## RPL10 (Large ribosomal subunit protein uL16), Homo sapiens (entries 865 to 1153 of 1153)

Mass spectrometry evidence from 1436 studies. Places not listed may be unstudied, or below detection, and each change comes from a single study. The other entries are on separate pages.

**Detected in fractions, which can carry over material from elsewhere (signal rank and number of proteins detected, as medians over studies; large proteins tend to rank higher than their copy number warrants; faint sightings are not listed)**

placental mesenchymal stromal cells, extracellular vesicles; no. 130 of 880 (1 study)
AMO-1 cells, cell surface; no. 220 of 2600 (3 studies, 110 to 520)
HEK293T cells, SDS-insoluble fraction; no. 71 of 280 (1 study)
MIA PaCa-2 cells, membranes; no. 200 of 2300 (1 study)
CD138+ myeloma plasma cells, cell surface; no. 98 of 510 (1 study)
fetal cortex cerebroids, soluble ECM fraction; no. 230 of 2800 (1 study)
HCT116 cells, nucleus; no. 260 of 3500 (3 studies, 210 to 360)
Caco-2 cells, membranes; no. 230 of 2600 (1 study)
16HBE14o- cells, microvesicles; no. 270 of 3800 (1 study)
HEK293F cells, cytosol; no. 240 of 2900 (1 study)
AGS cells, extracellular vesicles; no. 170 of 1400 (1 study)
HIPEC cells, extracellular vesicles; no. 220 of 2200 (1 study)
monocyte-derived macrophages, cell surface; no. 140 of 890 (1 study)
melanoma cells, 40S ribosomal subunits; no. 100 of 460 (1 study)
ARPE-19 cells, late endosomes; no. 230 of 2400 (1 study)
BEAS-2B cells, nucleus; no. 290 of 3600 (1 study)
iPSC-derived cardiac fibroblast matrix, decellularized extracellular matrix; no. 370 of 5700 (1 study)
SK-OV-3 cells, extracellular vesicles; no. 170 of 1200 (1 study)
KG-1a cells, SMA-resistant membranes; no. 260 of 2700 (1 study)
HEK293 cells, nucleoplasm; no. 320 of 4000 (1 study)
Huh7 cells, cytoplasm; no. 380 of 5700 (1 study)
vascular smooth muscle cells, extracellular vesicles; no. 320 of 3900 (1 study)
apoptotic bodies, extracellular vesicles; no. 250 of 2200 (1 study)
C-33 A cells, cytoplasm; no. 250 of 2300 (1 study)
HEK293T cells, FUS droplets; no. 260 of 2400 (1 study)
HEK293 cells, cytosol; no. 320 of 3500 (1 study)
kidney organoids, cellular fraction; no. 350 of 4100 (1 study)
neuroblastoma xenograft, plasma membrane; no. 360 of 4300 (1 study)
HCT116 cells, mitochondria; no. 290 of 2700 (1 study)
fibroblasts, nucleus; no. 460 of 6600 (1 study)
THP-1 macrophages, lipid droplets; no. 230 of 1600 (1 study)
fibroblasts, nucleus (Homo sapiens with Murine respirovirus); no. 470 of 6600 (1 study)
A549 cells, early endosomes (Homo sapiens with Influenza A virus); no. 500 of 7400 (1 study)
HEK293 cells, soluble fraction; no. 380 of 4200 (1 study)
fibroblasts, mitochondria-enriched membranes; no. 320 of 3100 (1 study)
neuroblastoma tumoroids, culture medium; no. 200 of 1200 (1 study)
HUVEC, extracellular matrix deposit; no. 240 of 1700 (1 study)
16HBE14o- cells, microvesicles (Homo sapiens with Mycobacteroides abscessus); no. 400 of 4500 (1 study)
HCT116 cells, membranes; no. 340 of 3100 (2 studies, 250 to 420)
U2OS cells, chromatin; no. 370 of 3600 (2 studies, 320 to 410)
K562 cells, lysosomes; no. 380 of 3700 (1 study)
iPSC-derived cortical neurons, insoluble fraction; no. 360 of 3200 (1 study)
H1299 cells, nuclear inclusions; no. 370 of 3300 (1 study)
MM.1S cells, cell surface; no. 340 of 2900 (1 study)
colorectal cancer cell lines, culture medium; no. 410 of 4100 (1 study)
HEK293T cells, microsomes; no. 530 of 6400 (1 study)
AGS cells, extracellular vesicles (Homo sapiens with Helicobacter pylori); no. 260 of 1600 (1 study)
16HBE14o- cells, extracellular vesicles; no. 190 of 830 (1 study)
Jurkat cells, extracellular vesicles; no. 430 of 4100 (2 studies, 220 to 640)
NCI-H358 tumoroids, extracellular matrix extract; no. 340 of 2500 (1 study)
HT-1197 cells, amyloid fraction; no. 260 of 1500 (1 study)
trophectoderm stem cells, nanovesicles; no. 310 of 2100 (1 study)
HEK293T cells, mitoribosomes; no. 170 of 580 (1 study)
cancer-associated fibroblasts, culture medium; no. 450 of 4100 (1 study)
HUVEC, extracellular vesicles (Homo sapiens with Zika virus); no. 180 of 660 (1 study)
pancreatic cancer stem cells, culture medium; no. 260 of 1400 (1 study)
RPE1 cells, DNA-protein cross-links; no. 330 of 2200 (1 study)
KM12L4a cells, culture medium; no. 380 of 2700 (1 study)
OE21 cells, culture medium; no. 250 of 1200 (1 study)
C91/PL cells, virions (Homo sapiens with Human T-lymphotropic virus 1); no. 330 of 2100 (1 study)
lung, extracellular vesicles; no. 320 of 1800 (1 study)
MEG-01 cells, secretome; no. 360 of 2300 (1 study)
pancreatic cancer cells, culture medium; no. 280 of 1300 (1 study)
PLB-985 cells, extracellular vesicles (Homo sapiens with Aspergillus fumigatus); no. 300 of 1500 (1 study)
Expi293F cells, extracellular vesicles; no. 410 of 2900 (1 study)
iPSC-derived astrocytes, extracellular vesicles; no. 470 of 3600 (1 study)
breast cancer bone metastatic cells, Dact1 condensates; no. 260 of 1100 (1 study)
BLaER1 cells, chromatin; no. 550 of 4800 (1 study)
MT-2 cells, culture medium (Homo sapiens with human T-lymphotropic virus 1); no. 230 of 830 (1 study)
pancreatic cancer cell lines, culture medium; no. 510 of 4100 (1 study)
breast fibroblasts, extracellular vesicles; no. 270 of 1100 (1 study)
HaCaT cells, culture medium; no. 290 of 1300 (1 study)
lung adenocarcinoma cell lines, membranes; no. 380 of 2200 (1 study)
PANC-1 cells, cell surface; no. 310 of 1400 (1 study)
MDA-MB-231 cells, extracellular vesicles; no. 370 of 2000 (4 studies, 150 to 590)
cardiac progenitor cells, extracellular vesicles; no. 250 of 880 (1 study)
umbilical vein endothelial cells, mitochondria; no. 450 of 2900 (1 study)
virions (Human betaherpesvirus 5 with Homo sapiens); no. 400 of 2300 (2 studies, 380 to 430)
PLB-985 cells, extracellular vesicles; no. 330 of 1500 (1 study)
lung cancer cell lines, culture medium; no. 550 of 4100 (1 study)
brain microvascular endothelial cells, extracellular vesicles (Homo sapiens with Escherichia coli); no. 300 of 1200 (1 study)
MIA PaCa-2 cells, cell surface; no. 320 of 1300 (1 study)
ascites, extracellular vesicles; no. 440 of 2400 (2 studies, 280 to 590)
lung, insoluble fraction; no. 340 of 1400 (1 study)
HEK293 cells, mitochondria; no. 510 of 3100 (6 studies, 160 to 930)
K562 cells, NP-40-soluble fraction; no. 680 of 5400 (1 study)
MDA-MB-231 cells, sheddome supernatant; no. 420 of 2100 (1 study)
HF-TERT fibroblasts, cell surface (Homo sapiens with human cytomegalovirus); no. 390 of 1700 (1 study)
MCF10A cells, extracellular vesicles; no. 430 of 2100 (1 study)
MCF-12F cells, mitochondria; no. 430 of 2100 (1 study)
KBM-7 cells, chromatin; no. 540 of 3200 (1 study)
induced pluripotent stem cells, mitochondria-enriched membranes; no. 550 of 3300 (1 study)
A549 cells, late endosomes (Homo sapiens with Influenza A virus); no. 820 of 7200 (1 study)
BJ fibroblasts, protein aggregates; no. 370 of 1500 (1 study)
brain microvascular endothelial cells, extracellular vesicles; no. 460 of 2200 (2 studies, 200 to 710)
primary NK cells, extracellular vesicles; no. 410 of 1700 (1 study)
pancreatic stellate cells, culture medium; no. 450 of 2100 (1 study)
HEK293 cells, chromatin; no. 670 of 4500 (1 study)
pancreatic cancer cell lines, cell surface; no. 600 of 3600 (1 study)
MDA-MB-231 cells, mitochondria; no. 460 of 2100 (1 study)
IMR-90 cells, lysosomes; no. 360 of 1300 (1 study)
brain microvessels, microvessels; no. 410 of 1600 (1 study)
Caco-2 cells, culture medium; no. 460 of 2000 (1 study)
Jurkat cells, SMA-resistant membranes; no. 400 of 1500 (1 study)
HEK293T cells, REEP5-positive ER membrane vesicles; no. 630 of 3700 (1 study)
KU812 cells, RNA-binding proteome; no. 400 of 1400 (1 study)
HEK293F cells, nucleus; no. 800 of 5100 (1 study)
foreskin fibroblasts, nucleus; no. 750 of 4500 (1 study)
fibroblasts, cytosol; no. 900 of 6100 (1 study)
RPE1 cells, chromatin; no. 810 of 4600 (1 study)
fetal cortex cerebroids, insoluble extracellular matrix fraction; no. 600 of 2500 (1 study)
U2OS cells, mitochondria-enriched membranes; no. 740 of 3900 (1 study)
pancreatic stellate cells, cell surface; no. 500 of 1800 (1 study)
HEK293T cells, mitochondria; no. 650 of 2800 (2 studies, 500 to 800)
fibroblasts, cytosol (Homo sapiens with Murine respirovirus); no. 950 of 5900 (1 study)
Jurkat cells, nucleus; no. 540 of 1900 (1 study)
trophectoderm stem cells, extracellular vesicles; no. 590 of 2300 (1 study)
T47D cells, mitochondria; no. 590 of 2100 (1 study)
naive pluripotent stem cells, chromatin; no. 970 of 5600 (1 study)
retina, lysis buffer extract; no. 880 of 4400 (1 study)
K562 cells, mitochondria; no. 760 of 3100 (1 study)
HEK293 cells, culture medium; no. 680 of 2500 (1 study)
retinal pigment epithelium, mitochondria-enriched fraction; no. 880 of 4100 (1 study)
PANC-1 cells, extracellular vesicles; no. 690 of 2500 (1 study)
fibroblasts, mitochondria; no. 670 of 2300 (1 study)
HBEC34-KT cells, culture medium; no. 1100 of 5000 (1 study)
fetal cortex cerebroids, cellular CHAPS-soluble fraction; no. 780 of 2700 (1 study)
PC-3 cells, membranes; no. 1100 of 4600 (1 study)
SHEP21N cells, membranes; no. 890 of 3200 (1 study)
IMR-90 cells, soluble fraction; no. 1300 of 7100 (1 study)
SH-SY5Y cells, mitochondria; no. 860 of 3000 (1 study)
white matter, extracellular vesicles; no. 970 of 3500 (1 study)
bronchial epithelial cells, mucus; no. 1000 of 4000 (1 study)
nasal epithelial cells, mucus; no. 1100 of 4000 (1 study)
angular gyrus, sarkosyl-insoluble fraction; no. 1600 of 7500 (1 study)

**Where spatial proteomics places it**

ribosome; Flp-In 293 cells, U2OS cells, THP-1 cells, iNeurons, CFBE41o- cells

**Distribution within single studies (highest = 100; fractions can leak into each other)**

hCMEC/D3 cells crude membranes 100, HBMEC/ciB cells plasma membrane 89, HBMEC/ciB cells crude membranes 62, hCMEC/D3 cells plasma membrane 50
induced pluripotent stem cells 100, neural progenitor cells 48, cortical neurons 35
EBV B lymphoblastoid cells cell surface 100, REH cells cell surface 81, SEM cells cell surface 72, TOM-1 cells cell surface 62, down to BV-173 cells cell surface 32
U-937 cells 100, HEL92.1.7 cells 99, SIG-M5 cells 89, OCI-AML2 cells 87, down to ME-1 cells 45
COR-L24 cells 100, SU.86.86 cells 94, KYSE-270 cells 75, TT cells 32
adipocytes 100, stromal vascular fraction 33, white adipose tissue 20
PLC/PRF/5 cells 100, HuH-6 cells 98, HuH-1 cells 94, HLF cells 92, down to SNU-387 cells 40
AsPC-1 cells 100, Panc 10.05 cells 44, MIA PaCa-2 cells 37, HPAC cells 36, down to SW1990 cells 32
PLC/PRF/5 cells 100, Huh-6 cells 98, HuH-1 cells 95, HLF cells 91, down to SNU-387 cells 40
bone marrow reticulocytes 100
fractions of neural stem cells: cytosol 100, whole 86, nucleus 39
fractions of HEK293T cells: microsomes 100, REEP5-positive ER membrane vesicles 69, whole 26
fractions of HEK293T cells: microsomes 100, SEC61b-positive ER membrane vesicles 47, whole 30
fractions of MDA-MB-231 cells: small extracellular vesicles 100, blebbisomes 64, motile vesicles 52, large extracellular vesicles 31

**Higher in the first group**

PeS-9 (4 µM, 48 h) vs DMSO vehicle, in human 22Rv1 prostate cancer cells: 1.6-fold (n=3)
CR-1-31-B (10 nM, 36 h) vs DMSO, in BRAF-inhibitor-resistant human A375R melanoma cells selected with PLX4032: 1.6-fold (n=4)
Alzheimer's disease vs age-matched controls, in angular gyrus of human brain, sarkosyl-insoluble fraction: 1.6-fold (n=44)
EBV infection (4 days) vs uninfected, in primary B cells isolated from human peripheral blood and cultured: 1.4-fold (n=3)
EBV infection (7 days) vs uninfected, in primary B cells isolated from human peripheral blood and cultured: 1.4-fold (n=3)
EBV infection (14 days) vs uninfected, in primary B cells isolated from human peripheral blood and cultured: 1.4-fold (n=3)
EBV infection (28 days) vs uninfected, in primary B cells isolated from human peripheral blood and cultured: 1.4-fold (n=3)
triple-negative breast tumor vs matched adjacent non-tumor tissue, in surgically resected breast tissue from patients with triple-negative breast cancer: 1.9-fold (n=9)
48 h after BCR stimulation vs before stimulation, in primary chronic lymphocytic leukemia B cells from peripheral blood of patients, cultured ex vivo: 4.1-fold (n=6)
96 h after BCR stimulation vs before stimulation, in primary chronic lymphocytic leukemia B cells from peripheral blood of patients, cultured ex vivo: 5.6-fold (n=6)
MG132 vs DMSO in cysteine-free medium, in human HEK293T cells: 2.1-fold (n=4)
HNF4A DNA-binding domain deletion vs wild type, at day 16, in immature hepatocytes (day 16 of differentiation) derived from human embryonic stem cells: 1.6-fold (n=4)
50 µM mitragynine (24 h) vs DMSO vehicle, in human HT-29 colorectal adenocarcinoma cells: 1.6-fold (n=5)
ATG12 knockout vs wild type, in day-12 induced neurons derived from human H9 embryonic stem cells: 3-fold (n=3)
iPSC 201B7 vs parental dermal fibroblasts, in human induced pluripotent stem cells 201B7 vs human dermal fibroblasts HDF1388 in culture: 1.7-fold (n=3)
JC polyomavirus infection (day 14) vs mock infection, in small extracellular vesicles from the supernatant of human iPSC-derived astrocytes: 2.7-fold (n=4)
JC polyomavirus infection (day 21) vs mock infection, in small extracellular vesicles from the supernatant of human iPSC-derived astrocytes: 3.1-fold (n=4)
JC polyomavirus infection (day 28) vs mock infection, in small extracellular vesicles from the supernatant of human iPSC-derived astrocytes: 2-fold (n=4)
TNFα and IL-1β stimulation (14 days) vs unstimulated, in small extracellular vesicles from the supernatant of human iPSC-derived astrocytes: 1.9-fold (n=5)
hepatocellular carcinoma vs intrahepatic cholangiocarcinoma on normal liver, in fresh-frozen tumour tissue from patients with liver or bile duct cancers: 1.9-fold (n=6)
severe alcohol-related hepatitis vs healthy liver, in RIPA-insoluble protein fraction of human liver tissue: 4.3-fold (n=11)
CL1-5 cell line vs CL1-0 cell line, in membrane proteins from human lung adenocarcinoma cell lines: 1.8-fold (n=3)
formalin-fixed paraffin-embedded vs fresh frozen preservation, in WHO grade I meningioma tumour tissue from patients: 1.8-fold (n=8)
day 18 vs day 0 of neuronal induction, 3D culture, in human ReNcell neural stem cells differentiated into neurons: 1.4-fold (n=2)
48 h after enzymatic dissociation vs undissociated monolayer, in human induced pluripotent stem cell-derived retinal pigment epithelium monolayers: 1.5-fold (n=3)
7 days after wounding vs 1 day after wounding, in full-thickness skin biopsies from leg wounds of healthy older adults: 1.4-fold (n=14)
lytic reactivation vs latent, both UV-crosslinked, in XRNAX interphase extracts from KSHV-infected human TREx-BCBL1-RTA cells: 1.9-fold (n=2)
RAD23B siRNA vs non-targeting control siRNA, in etoposide-induced senescent cells, in human WI-38 fibroblasts made senescent by etoposide treatment: 1.4-fold (n=4)

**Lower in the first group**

actinomycin D + nutlin-3a vs untreated, in human A549 lung carcinoma cells (lysate): 1.6-fold (n=3)
tubercidin vs DMSO, SARS-CoV-2 infected, in human A549-ACE2 cells: 1.6-fold (n=4)
term vs second trimester gestation, in extracellular vesicles isolated from human amniotic fluid: 2.6-fold (n=6)
prototypic OROV BeAn infection vs mock, in brain organoids derived from human induced pluripotent stem cells: 2.7-fold (n=3)
TWS119 (7 µmol/L) vs DMSO, in chronically stimulated human primary CD8+ T cells expanded in culture: 3.6-fold (n=3)
day 43 vs day 0 of differentiation, in human cerebral organoids derived from stem cells: 1.5-fold (n=4)
day 70 vs day 0 of differentiation, in human cerebral organoids derived from stem cells: 1.5-fold (n=4)
day 120 vs day 0 of differentiation, in human cerebral organoids derived from stem cells: 1.5-fold (n=4)
cortical organoids (BrainPhys medium) vs undifferentiated iPSCs, in 10-week cortical organoids differentiated from human induced pluripotent stem cells vs human induced pluripotent stem cells (UCLiOO017-A-1 line): 2.1-fold (n=3)
FBL knockdown vs scrambled control, 96 h, in cultured human cells: 1.8-fold (n=3)
conversion into adipocyte-like cells vs non-converted fibroblasts, in normal human dermal fibroblasts cultured in vitro: 1.6-fold (n=6)
embryoid body differentiation vs undifferentiated stem cells, in embryoid bodies differentiated from human HS980 embryonic stem cells vs human HS980 embryonic stem cells: 1.3-fold (n=3)
neoplastic parenchyma vs histologically healthy acinar parenchyma, in microdissected parenchymal regions of pancreas from pancreatic ductal adenocarcinoma patients: 2.7-fold (n=9)
heat shock vs control, in crude chromatin fraction of human HEK293 cells: 2.1-fold (n=3)
chronic heat stress 39 °C for 4 days vs 37 °C, Hsp90α knockout, in human HEK293T cells: 1.6-fold (n=3)
14 days on 3D PDMS scaffolds vs day 0, in CD34-positive hematopoietic stem cells from mobilized peripheral blood of healthy donors, expanded in vitro: 1.6-fold (n=4)
day 12 of hepatogenic differentiation vs day 0 undifferentiated, in human induced pluripotent stem cells undergoing hepatogenic differentiation: 2.2-fold (n=4)
day 12 of HC3X differentiation vs day 0 undifferentiated, in human induced pluripotent stem cells undergoing hepatogenic differentiation: 2.4-fold (n=4)
LYN knockout vs wild type, in secreted proteins in serum-free conditioned medium of human HS-5 bone marrow stromal cells: quantified only in LYN WT (n=3)
poliovirus (3 h) vs mock, in polysomes isolated from human Huh7 cells: 2.1-fold (n=3)
poliovirus (4 h) vs mock, in polysomes isolated from human Huh7 cells: 1.7-fold (n=3)
10 mM FAC with copper vs untreated, in human Huh7 hepatoma cells: 1.6-fold (n=4)
10 mM FAC with copper vs 10 mM FAC alone, in human Huh7 hepatoma cells: 1.6-fold (n=4)
day 7 vs day 0 of differentiation, in human imBMEP-A immortalized bone marrow erythroid progenitor cells: 1.9-fold (n=8)
induced hepatocytes vs iPSCs, both control, in induced hepatocytes differentiated from human iPSCs in culture vs human induced pluripotent stem cells: 1.5-fold (n=5)
Ngn2-induced neurons (18 days) vs hiPSCs, in human hiPSC-derived Ngn2-induced neurons vs human hiPSCs: 1.7-fold (n=2)
day 4 vs day 0 of neuronal differentiation, in H9 human embryonic stem cells differentiating into induced neurons by NGN2 induction: 1.6-fold (n=2)
day 6 vs day 0 of neuronal differentiation, in H9 human embryonic stem cells differentiating into induced neurons by NGN2 induction: 1.8-fold (n=2)
day 8 vs day 0 of neuronal differentiation, in H9 human embryonic stem cells differentiating into induced neurons by NGN2 induction: 1.8-fold (n=2)
day 10 vs day 0 of neuronal differentiation, in H9 human embryonic stem cells differentiating into induced neurons by NGN2 induction: 1.8-fold (n=2)
day 12 vs day 0 of neuronal differentiation, in H9 human embryonic stem cells differentiating into induced neurons by NGN2 induction: 2-fold (n=2)
9 days of differentiation vs undifferentiated iPSCs, in human iPSC-derived NGN2-induced glial-free excitatory neurons (igNeurons) differentiated from iPSCs: 3.8-fold (n=3)
day 40 neurons vs undifferentiated iPSCs, in human iPSC-derived NGN2-induced glial-free excitatory neurons (igNeurons) differentiated from iPSCs: 3.6-fold (n=3)
day 7 of neuronal induction vs undifferentiated iPSCs, in human iPSC-derived cells carrying doxycycline-inducible NGN2, cultured feeder-free: 1.6-fold (n=3)
day 60 vs day 5 of maturation, wild type, in human iPSC-derived cardiomyocytes: 2-fold (n=3)
day 60 vs day 5 of maturation, cTnC D65A mutant, in human iPSC-derived cardiomyocytes: 2-fold (n=3)
day 3 of neuronal differentiation vs undifferentiated iPSCs, in human KOLF2.1J iPSCs differentiated into neurons in culture: 1.6-fold (n=5)
day 28 of neuronal differentiation vs undifferentiated iPSCs, in human KOLF2.1J iPSCs differentiated into neurons in culture: 3.7-fold (n=5)
day 7 of differentiation vs day 0 iPSCs, in human Ff-I01 iPSCs differentiated into hepatocyte-like cells in 2D culture: 2-fold (n=3)
day 9 of differentiation vs day 0 iPSCs, in human Ff-I01 iPSCs differentiated into hepatocyte-like cells in 2D culture: 1.4-fold (n=3)
day 13 of differentiation vs day 0 iPSCs, in human Ff-I01 iPSCs differentiated into hepatocyte-like cells in 2D culture: 1.5-fold (n=3)
10-fold excess cysteine vs complete medium (24 h), in human K562 cells: 1.6-fold (n=4)
differentiation day 1 (24 h) vs proliferating myoblasts (day -1), in immortalized human KM155C25 skeletal muscle satellite cells: 1.5-fold (n=3)
differentiation day 2 (48 h) vs proliferating myoblasts (day -1), in immortalized human KM155C25 skeletal muscle satellite cells: 1.4-fold (n=3)
differentiation day 3 (72 h) vs proliferating myoblasts (day -1), in immortalized human KM155C25 skeletal muscle satellite cells: 1.9-fold (n=3)
differentiation day 4 (96 h) vs proliferating myoblasts (day -1), in immortalized human KM155C25 skeletal muscle satellite cells: 2.2-fold (n=3)
day 15 of differentiation vs day 0, wild type, in human LUHMES cells differentiated towards neurons in culture: 2.1-fold (n=3)
palbociclib (7 days) vs DMSO, in serum-containing medium, in human MDA-MB-231 breast cancer cells: 1.6-fold (n=2)
palbociclib (7 days) vs DMSO, in serum-free culture medium of human MDA-MB-231 breast cancer cells: 1.5-fold (n=3)
interferon gamma (M1 polarisation) vs M-CSF-only control, in surface proteins of human monocyte-derived macrophages differentiated in culture from CD14+ blood monocytes: 2-fold (n=2)
differentiation time point 10 vs time point 1, in human iPSC-derived patterned motor neurons: 2-fold (n=2)
differentiation medium vs proliferation medium, in immortalized human skeletal muscle cells (7304.1 line) in differentiation medium vs immortalized human skeletal muscle cells (7304.1 line) in proliferation medium: 1.9-fold (n=3)
neural progenitor cells vs pluripotent stem cells, in neural progenitor cells differentiated from human induced pluripotent stem cells vs human induced pluripotent stem cells: 1.9-fold (n=6)
3D neurosphere culture vs 2D monolayer culture, in iPSC-derived neural stem cells from human donors: 1.3-fold (n=5)
day 21 neural stem cells vs day 0 iPSCs, in 3D neural stem cell spheroids derived from human SBAD2 iPSCs by neural induction vs human SBAD2 induced pluripotent stem cells: 2-fold (n=5)
BCL2 inhibitor (72 h) vs DMSO, in human high-grade serous ovarian cancer cells: 1.6-fold (n=3)
acinar cell carcinoma vs normal, in formalin-fixed paraffin-embedded pancreas tissue from people: 1.8-fold (n=9)
pancreatoblastoma vs normal, in formalin-fixed paraffin-embedded pancreas tissue from people: 1.7-fold (n=9)
pancreatic ductal adenocarcinoma vs normal, in formalin-fixed paraffin-embedded pancreas tissue from people: 2.8-fold (n=9)
500 nM brequinar (7 days) vs DMSO, in human PaTu-8902 pancreatic cancer cells: 1.6-fold (n=3)
5 uM brequinar (7 days) vs DMSO, in human PaTu-8902 pancreatic cancer cells: 2-fold (n=3)
5 uM brequinar (24 h) vs DMSO, in human PaTu-8988T pancreatic cancer cells: 1.4-fold (n=3)
day 8 vs day 0 of neuronal induction, 2D culture, in human ReNcell neural stem cells differentiated into neurons: 1.4-fold (n=2)
day 18 vs day 0 of neuronal induction, 2D culture, in human ReNcell neural stem cells differentiated into neurons: 1.4-fold (n=2)
retinoic acid in 10% FBS for 6 days vs undifferentiated, in human SH-SY5Y neuroblastoma cells: 1.5-fold (n=3)
retinoic acid then retinoic acid plus TPA in 10% FBS for 6 days vs undifferentiated, in human SH-SY5Y neuroblastoma cells: 1.7-fold (n=3)
retinoic acid in 3% FBS for 6 days vs undifferentiated, in human SH-SY5Y neuroblastoma cells: 1.5-fold (n=3)
retinoic acid then retinoic acid plus TPA in 3% FBS for 6 days vs undifferentiated, in human SH-SY5Y neuroblastoma cells: 1.6-fold (n=3)
periprosthetic joint infection vs non-infectious arthroplasty failure, in sonicate fluid from arthroplasty components removed at revision surgery from people: 1.9-fold (n=24)
oxaliplatin vs untreated, both with scramble siRNA, in human SW620 colorectal cancer cells: 4-fold (n=3)
oxaliplatin vs untreated, both with OGT knockdown, in human SW620 colorectal cancer cells: 4.4-fold (n=3)
PMA (24 h) vs untreated, in human wild-type THP-1 cells: 2.6-fold (n=4)
DON vs untreated, in human U1 promonocytic cells latently infected with HIV-1: 1.3-fold (n=3)
DON plus prostratin vs untreated, in human U1 promonocytic cells latently infected with HIV-1: 1.4-fold (n=3)
aging vs control, in human WI-38 fibroblast cells: 1.4-fold

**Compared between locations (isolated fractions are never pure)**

late vs early endosomes, infected without amphotericin B, in Homo sapiens A549 cells: 1.7-fold lower (n=3)
primary adipocytes vs stromal vascular fraction, in Homo sapiens: 2.4-fold higher (n=7)
density fraction 4 (endo-lysosomal-enriched EVs) vs fraction 1 (plasma membrane-enriched EVs), in extracellular vesicles isolated by density gradient from postmortem brain tissue of individuals with Alzheimer's disease: 1.7-fold higher (n=8)
density fraction 8 vs fraction 1, in extracellular vesicles isolated by density gradient from postmortem brain tissue of individuals with Alzheimer's disease: 4.1-fold higher (n=5)
P1 subpopulation vs unfractionated bulk sEVs, in Homo sapiens cardiac progenitor cells extracellular vesicles: 2.7-fold lower (n=4)
P1 vs P2 subpopulation, in small extracellular vesicles from human cardiac progenitor cell cultures, SEC-separated: 1.8-fold lower (n=4)
nucleus vs cytosol, resting cells, in Homo sapiens CD4+ T cells: 3.3-fold lower (n=3)
membrane/organelle fraction vs cytosol, resting cells, in Homo sapiens CD4+ T cells: 2.5-fold lower (n=3)
cultured fibroblasts vs cultured keratinocytes, in Homo sapiens: 2.4-fold higher (n=5)
exomeres vs extracellular vesicle pellet, 2D culture, in conditioned medium of human DiFi colorectal cancer cells: 4.7-fold lower (n=3)
supermeres vs extracellular vesicle pellet, 2D culture, in conditioned medium of human DiFi colorectal cancer cells: quantified only in EV pellet 2D (n=3)
exomeres vs extracellular vesicle pellet, 3D culture, in conditioned medium of human DiFi colorectal cancer cells: 4.2-fold lower (n=3)
supermeres vs extracellular vesicle pellet, 3D culture, in conditioned medium of human DiFi colorectal cancer cells: quantified only in EV pellet 3D (n=3)
non-vesicular fraction vs small EVs, in conditioned medium of human DiFi colorectal cancer cells grown in a 3D hollow-fiber bioreactor: quantified only in Non-vesicular (n=4)
nuclear vs cytoplasmic fraction, mock-infected, in Homo sapiens foreskin fibroblasts: 2.3-fold lower (n=3)
plasma membrane vs crude membrane in hCMEC/D3 cells, in Homo sapiens hCMEC/D3 cells: 2.1-fold lower (n=3)
nuclear fraction vs cytoplasmic fraction, in Homo sapiens HEK293F cells: 2.5-fold lower (n=4)
microsomes vs cell lysate, in human HEK293T cells expressing cleavable epitope-tagged REEP5: 3.5-fold higher (n=3)
microsomes vs cell lysate, in human HEK293T cells expressing cleavable epitope-tagged SEC61b: 3.2-fold higher (n=3)
low-density vs normal-density neutrophils, both from G-CSF-treated donors, in Homo sapiens: 13-fold higher (n=6)
MoVes vs small EVs, in extracellular vesicles from human MDA-MB-231 breast cancer cells: 1.9-fold lower (n=3)
monocytes vs CD8+ T cells, in Homo sapiens: 1.6-fold lower (n=4)
nucleus vs whole cell input, in human neural stem cells: 2.2-fold lower (n=4)
nucleus vs cytosol, in human neural stem cells: 2.6-fold lower (n=4)
islets vs exocrine tissue, non-pregnant, in Homo sapiens: 2.9-fold lower (n=6)
large EVs vs small EVs, both from non-demented controls, in Homo sapiens prefrontal cortex: 4.3-fold lower (n=3, technical repeats)
RKO cells vs iPSCs, in Homo sapiens: 1.3-fold lower (n=3)
skull vs vertebra, in Homo sapiens: 1.6-fold lower (n=15)
small extracellular vesicles vs cell lysate, in human SW480 colorectal cancer cells: 3.6-fold lower (n=3)
large extracellular vesicles vs cell lysate, in human SW480 colorectal cancer cells: 3-fold lower (n=3)
small extracellular vesicles vs cell lysate, in human SW620 colorectal cancer cells: 38-fold lower (n=3)
large extracellular vesicles vs cell lysate, in human SW620 colorectal cancer cells: 5.2-fold lower (n=3)
visceral vs subcutaneous adipose tissue, in Homo sapiens: 1.8-fold higher (n=32)
whole adipose tissue vs stromal vascular fraction, in Homo sapiens: 1.6-fold lower (n=7)

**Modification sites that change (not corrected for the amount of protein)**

S137 phosphorylation (P27635): 30 min anti-IgM stimulation vs unstimulated, both with DMSO solvent, in human BL-2 Burkitt lymphoma cells: 2.5-fold higher (n=2)
T125 phosphorylation (P27635): 10% serum (10 min) vs untreated, in human HepG2 cells: 5-fold lower (n=4)